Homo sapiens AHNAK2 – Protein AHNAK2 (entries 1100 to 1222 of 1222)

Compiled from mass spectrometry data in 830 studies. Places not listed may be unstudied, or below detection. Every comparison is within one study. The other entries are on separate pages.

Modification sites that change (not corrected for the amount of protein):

- S5401 phosphorylation (Q8IVF2): vvDD-IL2 vaccinia virus infection vs mock [human PANC-1 pancreatic carcinoma cells]: 1.6-fold higher (n=4)
- S5428 phosphorylation (Q8IVF2): 10% serum (10 min) vs untreated [human ML-1 cells]: 16-fold higher (n=4)
- S5428 phosphorylation (Q8IVF2): vvDD-IL2 vaccinia virus infection vs mock [human PANC-1 pancreatic carcinoma cells]: 1.6-fold higher (n=4)
- S5435 phosphorylation (Q8IVF2): 10% serum (10 min) vs untreated [human cardiac myocytes (HCM) in culture]: 3.7-fold lower (n=4)
- S5481 phosphorylation (Q8IVF2): 10% serum (10 min) vs untreated [human cardiac myocytes (HCM) in culture]: 6.3-fold lower (n=4)
- S5497 phosphorylation (Q8IVF2): 10% serum (10 min) vs untreated [human cardiac myocytes (HCM) in culture]: 2-fold higher (n=4)
- S5542 phosphorylation (Q8IVF2): 10% serum (10 min) vs untreated [human cardiac myocytes (HCM) in culture]: 4-fold higher (n=4)
- S5672 phosphorylation (Q8IVF2): vvDD-IL2 vaccinia virus infection vs mock [human PANC-1 pancreatic carcinoma cells]: 1.6-fold higher (n=4)
- S5706 phosphorylation (Q8IVF2): USP7 inhibitor (4 h) vs untreated [human retinal pigment epithelial cells]: 2-fold higher (n=2)
- S5706 phosphorylation (Q8IVF2): okadaic acid vs untreated [human retinal pigment epithelial cells]: 1.7-fold higher (n=3)
- S5707 phosphorylation (Q8IVF2): 10% serum (10 min) vs untreated [human cardiac myocytes (HCM) in culture]: 1.9-fold higher (n=4)
- S5707 phosphorylation (Q8IVF2): MRTX1257 (24 h) vs DMSO [human NCI-H358 lung cancer cells]: 1.5-fold lower (n=4)
- S5707 phosphorylation (Q8IVF2): USP7 inhibitor (2 h) vs untreated [human retinal pigment epithelial cells]: 1.5-fold higher (n=3)
- S5707 phosphorylation (Q8IVF2): USP7 inhibitor (4 h) vs untreated [human retinal pigment epithelial cells]: 2.1-fold higher (n=2)
- S5707 phosphorylation (Q8IVF2): okadaic acid vs untreated [human retinal pigment epithelial cells]: 1.8-fold higher (n=3)
- S5707 phosphorylation (Q8IVF2): DYRK1A(WT)-SFB overexpression vs parental [human RPE-1 retinal pigment epithelial cells]: 1.6-fold lower (n=4)
- S5707 phosphorylation (Q8IVF2): kinase-dead DYRK1A(K188R)-SFB vs wild-type DYRK1A-SFB overexpression [human RPE-1 retinal pigment epithelial cells]: 2-fold higher (n=4)
- S5707 phosphorylation (Q8IVF2): ETC-159 (56 h) vs vehicle [orthotopic xenograft tumours of human HPAF-II pancreatic cancer cells in NSG mice]: 2.1-fold lower (n=5)
- S5714 phosphorylation (Q8IVF2): HBSS starvation (1 h) vs fed DMEM [human A549 cells]: 2.8-fold higher (n=6)
- S5714 phosphorylation (Q8IVF2): 10% serum (10 min) vs untreated [human HaCaT cells]: 4-fold higher (n=4)
- S5714 phosphorylation (Q8IVF2): cisplatin for 24 h vs untreated, V5 control cells [human OVCAR5 ovarian cancer cells]: quantified only in V5 cisplatin 24h (n=4)
- S5714 phosphorylation (Q8IVF2): vvDD-IL2 vaccinia virus infection vs mock [human PANC-1 pancreatic carcinoma cells]: 1.7-fold lower (n=4)
- S5714 phosphorylation (Q8IVF2): SCF (8 min) vs untreated [human skin-derived mast cells cultured from skin]: quantified only in SCF 8 min (n=3)
- S5714 phosphorylation (Q8IVF2): SCF (30 min) vs untreated [human skin-derived mast cells cultured from skin]: quantified only in SCF 30 min (n=3)
- S5714 phosphorylation (Q8IVF2): SCF (8 min) vs untreated [human skin-derived mast cells cultured from foreskin tissue]: quantified only in SCF 8 min (n=3)
- S5714 phosphorylation (Q8IVF2): SCF (30 min) vs untreated [human skin-derived mast cells cultured from foreskin tissue]: quantified only in SCF 30 min (n=3)
- S5741 phosphorylation (Q8IVF2): USP7 inhibitor (2 h) vs untreated [human retinal pigment epithelial cells]: 2-fold higher (n=3)
- S5741 phosphorylation (Q8IVF2): USP7 inhibitor (4 h) vs untreated [human retinal pigment epithelial cells]: 2.8-fold higher (n=2)
- S5741 phosphorylation (Q8IVF2): okadaic acid vs untreated [human retinal pigment epithelial cells]: 1.7-fold higher (n=3)
- S5741 phosphorylation (Q8IVF2): SCF (30 min) vs untreated [human skin-derived mast cells cultured from skin]: quantified only in SCF 30 min (n=3)
- S5741 phosphorylation (Q8IVF2): SCF (30 min) vs untreated [human skin-derived mast cells cultured from foreskin tissue]: quantified only in SCF 30 min (n=3)
- S5785 phosphorylation (Q8IVF2): vvDD-IL2 vaccinia virus infection vs mock [human PANC-1 pancreatic carcinoma cells]: 3.2-fold higher (n=4)
- S589 phosphorylation (Q8IVF2): HBSS starvation (1 h) vs fed DMEM [human A549 cells]: 2.8-fold higher (n=6)
- S589 phosphorylation (Q8IVF2): 10% serum (10 min) vs untreated [human cardiac myocytes (HCM) in culture]: 2.5-fold lower (n=4)
- S589 phosphorylation (Q8IVF2): USP7 inhibitor (2 h) vs untreated [human retinal pigment epithelial cells]: 2.6-fold higher (n=3)
- S589 phosphorylation (Q8IVF2): USP7 inhibitor (4 h) vs untreated [human retinal pigment epithelial cells]: 3.5-fold higher (n=2)
- S589 phosphorylation (Q8IVF2): okadaic acid vs untreated [human retinal pigment epithelial cells]: 7.5-fold higher (n=3)
- S593 phosphorylation (Q8IVF2): 10% serum (10 min) vs untreated [human cardiac myocytes (HCM) in culture]: 2.1-fold lower (n=4)
- S593 phosphorylation (Q8IVF2): 10% serum (10 min) vs untreated [human DLD-1 cells]: 1.6-fold lower (n=4)
- S593 phosphorylation (Q8IVF2): MRTX1257 (24 h) vs DMSO [human NCI-H358 lung cancer cells]: 1.6-fold lower (n=4)
- S593 phosphorylation (Q8IVF2): MRTX1257 (24 h) vs DMSO [human MIA PaCa-2 pancreatic cancer cells]: 1.5-fold lower (n=4)
- S593 phosphorylation (Q8IVF2): copanlisib (24 h) vs vehicle control (24 h) [human pancreatic ductal adenocarcinoma cells]: 2.2-fold lower (n=3)
- S593 phosphorylation (Q8IVF2): copanlisib plus subasumstat (24 h) vs vehicle control (24 h) [human pancreatic ductal adenocarcinoma cells]: 2.2-fold lower (n=3)
- S593 phosphorylation (Q8IVF2): USP7 inhibitor (2 h) vs untreated [human retinal pigment epithelial cells]: 1.9-fold higher (n=3)
- S593 phosphorylation (Q8IVF2): USP7 inhibitor (4 h) vs untreated [human retinal pigment epithelial cells]: 2.2-fold higher (n=2)
- S593 phosphorylation (Q8IVF2): okadaic acid vs untreated [human retinal pigment epithelial cells]: 2.5-fold higher (n=3)
- S593 phosphorylation (Q8IVF2): DYRK1A(WT)-SFB overexpression vs parental [human RPE-1 retinal pigment epithelial cells]: 1.7-fold lower (n=4)
- S593 phosphorylation (Q8IVF2): kinase-dead DYRK1A(K188R)-SFB vs wild-type DYRK1A-SFB overexpression [human RPE-1 retinal pigment epithelial cells]: 2.6-fold higher (n=4)
- S595 phosphorylation (Q8IVF2): vvDD-IL2 vaccinia virus infection vs mock [human PANC-1 pancreatic carcinoma cells]: 1.5-fold higher (n=4)
- S688 phosphorylation (Q8IVF2): 10% serum (10 min) vs untreated [human cardiac myocytes (HCM) in culture]: 3.2-fold lower (n=4)
- S693 phosphorylation (Q8IVF2): HBSS starvation (1 h) vs fed DMEM [human A549 cells]: 4.1-fold higher (n=6)
- S693 phosphorylation (Q8IVF2): 10% serum (10 min) vs untreated [human cardiac myocytes (HCM) in culture]: 1.5-fold lower (n=4)
- S693 phosphorylation (Q8IVF2): 10% serum (10 min) vs untreated [human MIA PaCa-2 cells]: 2.2-fold lower (n=4)
- S693 phosphorylation (Q8IVF2): 10% serum (10 min) vs untreated [human ML-1 cells]: 4.1-fold lower (n=4)
- S693 phosphorylation (Q8IVF2): vvDD-IL2 vaccinia virus infection vs mock [human PANC-1 pancreatic carcinoma cells]: 2.3-fold lower (n=4)
- S697 phosphorylation (Q8IVF2): 10% serum (10 min) vs untreated [human cardiac myocytes (HCM) in culture]: 2-fold lower (n=4)
- S710 phosphorylation (Q8IVF2): USP7 inhibitor (2 h) vs untreated [human retinal pigment epithelial cells]: 1.6-fold higher (n=3)
- S710 phosphorylation (Q8IVF2): okadaic acid vs untreated [human retinal pigment epithelial cells]: 19-fold higher (n=3)
- S713 phosphorylation (Q8IVF2): okadaic acid vs untreated [human retinal pigment epithelial cells]: 11-fold higher (n=3)
- S753 phosphorylation (Q8IVF2): HBSS starvation (1 h) vs fed DMEM [human A549 cells]: 2.7-fold higher (n=6)
- S765 phosphorylation (Q8IVF2): USP7 inhibitor (4 h) vs untreated [human retinal pigment epithelial cells]: 1.6-fold higher (n=2)
- S795 phosphorylation (Q8IVF2): 10% serum (10 min) vs untreated [human HaCaT cells]: 18-fold higher (n=4)
- S798 phosphorylation (Q8IVF2): HBSS starvation (1 h) vs fed DMEM [human A549 cells]: 2.1-fold higher (n=6)
- S798 phosphorylation (Q8IVF2): okadaic acid vs untreated [human retinal pigment epithelial cells]: 2.6-fold higher (n=3)
- S798 and/or S1623 and/or S2613 phosphorylation (Q8IVF2): 10% serum (10 min) vs untreated [human cardiac myocytes (HCM) in culture]: 1.8-fold lower (n=4)
- S820 phosphorylation (Q8IVF2): 10% serum (10 min) vs untreated [human cardiac myocytes (HCM) in culture]: 2.9-fold lower (n=4)
- S820 phosphorylation (Q8IVF2): okadaic acid vs untreated [human retinal pigment epithelial cells]: 4.2-fold higher (n=3)
- S842 phosphorylation (Q8IVF2): HBSS starvation (1 h) vs fed DMEM [human A549 cells]: 4.3-fold higher (n=6)
- S842 phosphorylation (Q8IVF2): cisplatin for 24 h vs untreated, V5 control cells [human OVCAR5 ovarian cancer cells]: 3.2-fold lower (n=4)
- S842 phosphorylation (Q8IVF2): vvDD-IL2 vaccinia virus infection vs mock [human PANC-1 pancreatic carcinoma cells]: 2.2-fold lower (n=4)
- S842 phosphorylation (Q8IVF2): USP7 inhibitor (2 h) vs untreated [human retinal pigment epithelial cells]: 1.4-fold higher (n=3)
- S842 phosphorylation (Q8IVF2): USP7 inhibitor (4 h) vs untreated [human retinal pigment epithelial cells]: 2.2-fold higher (n=2)
- S842 phosphorylation (Q8IVF2): DYRK1A(WT)-SFB overexpression vs parental [human RPE-1 retinal pigment epithelial cells]: 2.1-fold higher (n=4)
- S842 phosphorylation (Q8IVF2): kinase-dead DYRK1A(K188R)-SFB vs wild-type DYRK1A-SFB overexpression [human RPE-1 retinal pigment epithelial cells]: 1.6-fold lower (n=4)
- S842 phosphorylation (Q8IVF2): 2 µM rosiglitazone vs solvent control [differentiated human SGBS adipocytes at day 12]: quantified only in rosiglitazone (n=4)
- S842 phosphorylation (Q8IVF2): SCF (8 min) vs untreated [human skin-derived mast cells cultured from skin]: 2.7-fold higher (n=3)
- S842 phosphorylation (Q8IVF2): LB-100 (4 µM, 12 h) vs untreated [human SW-480 colorectal adenocarcinoma cells]: 3.2-fold higher (n=4)
- S842 and/or S1007 and/or S1337 phosphorylation (Q8IVF2): 10% serum (10 min) vs untreated [human BT-474 cells]: 3.6-fold lower (n=4)
- S842 and/or S1007 and/or S1337 phosphorylation (Q8IVF2): 10% serum (10 min) vs untreated [human DLD-1 cells]: 2.3-fold lower (n=4)
- S842 and/or S1007 and/or S1337 phosphorylation (Q8IVF2): tamoxifen-resistant (TAMR) vs parental, both serum-starved and unstimulated [human MCF7 breast cancer cells]: 7.9-fold lower (n=3)
- S842 and/or S1007 and/or S1337 phosphorylation (Q8IVF2): 10% serum (10 min) vs untreated [human ML-1 cells]: 1.7-fold lower (n=4)
- S846 phosphorylation (Q8IVF2): vvDD-IL2 vaccinia virus infection vs mock [human PANC-1 pancreatic carcinoma cells]: 1.6-fold lower (n=4)
- S851 phosphorylation (Q8IVF2): HBSS starvation (1 h) vs fed DMEM [human A549 cells]: 3.9-fold higher (n=6)
- S851 phosphorylation (Q8IVF2): 10% serum (10 min) vs untreated [human MIA PaCa-2 cells]: 2-fold lower (n=4)
- S851 phosphorylation (Q8IVF2): vvDD-IL2 vaccinia virus infection vs mock [human PANC-1 pancreatic carcinoma cells]: 1.5-fold lower (n=4)
- S851 phosphorylation (Q8IVF2): SCF (8 min) vs untreated [human skin-derived mast cells cultured from skin]: 1.8-fold higher (n=3)
- S851 phosphorylation (Q8IVF2): SCF (8 min) vs untreated [human skin-derived mast cells cultured from foreskin tissue]: 1.8-fold higher (n=3)
- S868 phosphorylation (Q8IVF2): okadaic acid vs untreated [human retinal pigment epithelial cells]: 4.4-fold higher (n=3)
- S871 phosphorylation (Q8IVF2): okadaic acid vs untreated [human retinal pigment epithelial cells]: 5.9-fold higher (n=3)
- S887 phosphorylation (Q8IVF2): okadaic acid vs untreated [human retinal pigment epithelial cells]: 1.6-fold higher (n=3)
- S960 phosphorylation (Q8IVF2): okadaic acid vs untreated [human retinal pigment epithelial cells]: 4.6-fold higher (n=3)
- S985 phosphorylation (Q8IVF2): 10% serum (10 min) vs untreated [human cardiac myocytes (HCM) in culture]: 2.9-fold lower (n=4)
- S985 phosphorylation (Q8IVF2): okadaic acid vs untreated [human retinal pigment epithelial cells]: 3.1-fold higher (n=3)
- T15 phosphorylation (Q8IVF2): 10% serum (10 min) vs untreated [human HaCaT cells]: 2.9-fold lower (n=4)
- T228 phosphorylation (Q8IVF2): MRTX1257 (24 h) vs DMSO [human MIA PaCa-2 pancreatic cancer cells]: 1.5-fold lower (n=4)
- T228 phosphorylation (Q8IVF2): vvDD-IL2 vaccinia virus infection vs mock [human PANC-1 pancreatic carcinoma cells]: 1.5-fold lower (n=4)
- T228 phosphorylation (Q8IVF2): copanlisib (24 h) vs vehicle control (24 h) [human pancreatic ductal adenocarcinoma cells]: 1.7-fold lower (n=3)
- T228 phosphorylation (Q8IVF2): copanlisib plus subasumstat (24 h) vs vehicle control (24 h) [human pancreatic ductal adenocarcinoma cells]: 2-fold lower (n=3)
- T228 phosphorylation (Q8IVF2): LB-100 (4 µM, 12 h) vs untreated [human SW-480 colorectal adenocarcinoma cells]: 2-fold higher (n=4)
- T228 phosphorylation (Q8IVF2): MRTX1257 (24 h) vs DMSO [human SW837 colorectal cancer cells]: 1.4-fold higher (n=4)
- T228 phosphorylation (Q8IVF2): MRTX1257 (72 h) vs DMSO [human SW837 colorectal cancer cells]: 1.5-fold higher (n=4)
- T296 phosphorylation (Q8IVF2): carboplatin vs untreated, control siRNA [human 59M ovarian cancer cells]: 8.4-fold higher (n=4)
- T296 phosphorylation (Q8IVF2): CT45 siRNA vs control siRNA, carboplatin [human 59M ovarian cancer cells]: 9.7-fold lower (n=4)
- T296 phosphorylation (Q8IVF2): kinase-dead DYRK1A(K188R)-SFB vs wild-type DYRK1A-SFB overexpression [human RPE-1 retinal pigment epithelial cells]: 1.4-fold lower (n=4)
- T298 phosphorylation (Q8IVF2): monkeypox virus infection (24 h) vs mock [human foreskin fibroblast HFF-1 cells]: 2.2-fold lower (n=5)
- T298 phosphorylation (Q8IVF2): okadaic acid vs untreated [human retinal pigment epithelial cells]: 1.4-fold higher (n=3)
- T298 phosphorylation (Q8IVF2): DYRK1B-SFB overexpression (doxycycline, 36 h) vs DYRK1B control line [human RPE1 epithelial cells]: 1.4-fold higher (n=2)
- T408 phosphorylation (Q8IVF2): 10% serum (10 min) vs untreated [human cardiac myocytes (HCM) in culture]: 4.5-fold lower (n=4)
- T408 phosphorylation (Q8IVF2): okadaic acid vs untreated [human retinal pigment epithelial cells]: 3-fold higher (n=3)
- T423 phosphorylation (Q8IVF2): 10% serum (10 min) vs untreated [human cardiac myocytes (HCM) in culture]: 1.7-fold lower (n=4)
- T423 phosphorylation (Q8IVF2): 10% serum (10 min) vs untreated [human HaCaT cells]: 4.6-fold lower (n=4)
- T498 phosphorylation (Q8IVF2): MRTX1257 (24 h) vs DMSO [human MIA PaCa-2 pancreatic cancer cells]: 1.6-fold higher (n=4)
- T498 phosphorylation (Q8IVF2): USP7 inhibitor (2 h) vs untreated [human retinal pigment epithelial cells]: 1.4-fold higher (n=3)
- T498 phosphorylation (Q8IVF2): USP7 inhibitor (4 h) vs untreated [human retinal pigment epithelial cells]: 3-fold higher (n=2)
- T498 phosphorylation (Q8IVF2): okadaic acid vs untreated [human retinal pigment epithelial cells]: 3-fold higher (n=3)
- T5513 phosphorylation (Q8IVF2): 10% serum (10 min) vs untreated [human cardiac myocytes (HCM) in culture]: 4.8-fold higher (n=4)
- T5709 phosphorylation (Q8IVF2): 10% serum (10 min) vs untreated [human HaCaT cells]: 120-fold lower (n=4)
- T5715 phosphorylation (Q8IVF2): 10% serum (10 min) vs untreated [human HaCaT cells]: 36-fold lower (n=4)
- T5715 phosphorylation (Q8IVF2): vvDD-IL2 vaccinia virus infection vs mock [human PANC-1 pancreatic carcinoma cells]: 2.5-fold lower (n=4)
- T5715 phosphorylation (Q8IVF2): DYRK1B-SFB overexpression (doxycycline, 36 h) vs DYRK1B control line [human RPE1 epithelial cells]: 1.6-fold lower (n=2)
- T727 phosphorylation (Q8IVF2): USP7 inhibitor (2 h) vs untreated [human retinal pigment epithelial cells]: 1.7-fold higher (n=3)
- T727 phosphorylation (Q8IVF2): USP7 inhibitor (4 h) vs untreated [human retinal pigment epithelial cells]: 1.7-fold higher (n=2)
- T727 phosphorylation (Q8IVF2): okadaic acid vs untreated [human retinal pigment epithelial cells]: 3.3-fold higher (n=3)